## PA5542 (Beta-lactamase-related domain-containing protein) in Pseudomonas aeruginosa

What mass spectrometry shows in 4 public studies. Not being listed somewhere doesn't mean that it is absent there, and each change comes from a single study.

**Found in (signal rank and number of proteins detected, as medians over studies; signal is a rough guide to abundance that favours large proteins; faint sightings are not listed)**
cultured cells  #1400 of 3800 (3 studies, 1000 to 1600)
cultured cells (Pseudomonas aeruginosa with Pseudomonas phage phiKZ)  #1600 of 2700 (1 study)

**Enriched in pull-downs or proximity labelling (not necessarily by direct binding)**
streptavidin enrichments of D3 probe-labelled proteins from Pseudomonas aeruginosa PAO1 cells; 20 µM D3 probe enrichment vs DMSO: 12× (n=4)
streptavidin enrichments of D3 probe-labelled proteins from Pseudomonas aeruginosa PAO1 cells; 50 µM D3 probe enrichment vs DMSO: 19× (n=4)
streptavidin enrichments of D3 probe-labelled proteins from Pseudomonas aeruginosa PAO1 cells; 100 µM D3 probe enrichment vs DMSO: 39× (n=4)